## Tc00.1047053511245.140 (Elongation of fatty acids protein) in Trypanosoma cruzi

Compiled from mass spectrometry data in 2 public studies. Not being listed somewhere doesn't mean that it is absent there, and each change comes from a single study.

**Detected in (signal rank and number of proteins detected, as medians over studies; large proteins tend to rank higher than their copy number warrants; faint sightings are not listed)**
- cultured cells [rank 720 of 1900 (1 study)]
- cultured cells [rank 990 of 1900 (1 study)]
- epimastigotes [rank 4800 of 7500 (1 study)]